# DLST, Dihydrolipoyllysine-residue succinyltransferase component of 2-oxoglutarate dehydrogenase complex, mitochondrial, Gallus gallus

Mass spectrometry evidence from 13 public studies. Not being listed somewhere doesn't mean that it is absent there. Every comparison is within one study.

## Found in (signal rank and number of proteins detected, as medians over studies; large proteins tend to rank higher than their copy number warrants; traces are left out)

chondrogenic micromass culture	no. 390 of 5900 (1 study)
liver	no. 560 of 3300 (2 studies, 370 to 740)
brain	no. 810 of 6300 (1 study)
bursa of Fabricius (Gallus gallus with Reticuloendotheliosis virus)	no. 870 of 5600 (1 study)
DT40 cells	no. 880 of 5100 (2 studies, 500 to 1300)
midbrain	no. 990 of 5800 (1 study)
breast muscle	no. 460 of 840 (2 studies, 240 to 680)
embryonic fibroblasts	no. 1600 of 2300 (1 study)

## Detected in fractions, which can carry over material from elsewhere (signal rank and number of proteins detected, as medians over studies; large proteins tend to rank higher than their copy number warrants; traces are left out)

pectoralis major muscle, sarcoplasmic reticulum	no. 340 of 1700 (1 study)

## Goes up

day 15 vs day 1 of chondrogenic culture [chondrogenic micromass cultures from chicken embryonic limb bud chondroprogenitor cells]: 1.8-fold (n=3)
day 6 vs day 1 of chondrogenic culture [chondrogenic micromass cultures from chicken embryonic limb bud chondroprogenitor cells]: 1.6-fold (n=3)

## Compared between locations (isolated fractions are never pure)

migrasomes (trypsin) vs cell body [Gallus gallus embryo cells]: 2.3-fold higher (n=2)